Saccharomyces cerevisiae OKP1 Inner kinetochore subunit OKP1

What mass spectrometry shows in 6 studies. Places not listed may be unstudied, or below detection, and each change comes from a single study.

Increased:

• tunicamycin (4 h) vs untreated [wild-type Saccharomyces cerevisiae cells grown in SCD medium]: 5.4× (n=4)
• nitrogen limitation (C/N 50) vs carbon limitation [Saccharomyces cerevisiae chemostat cultures at dilution rate 0.2 per hour]: 1.4× (n=2)
• oleate vs glucose as carbon source [whole cells of Saccharomyces cerevisiae strain BY4741]: 1.7× (n=4)

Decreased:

• Zeocin vs untreated, in wild-type cells [chromatin fraction of alpha-factor G1-arrested Saccharomyces cerevisiae cells]: 2.1× (n=3)
• atg13 deletion vs wild type, both under nitrogen starvation [Saccharomyces cerevisiae W303-derived yeast cells]: 1.7× (n=3)
• atg13 pho81 double deletion vs wild type, both under nitrogen starvation [Saccharomyces cerevisiae W303-derived yeast cells]: 1.5× (n=3)

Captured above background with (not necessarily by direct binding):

• Sgo1-FLAG pull-down vs untagged control [anti-FLAG pull-downs of Sgo1-6His-3FLAG from benomyl-arrested Saccharomyces cerevisiae cells vs anti-FLAG pull-downs of untagged Sgo1 from benomyl-arrested Saccharomyces cerevisiae cells]: 6.7× (n=5)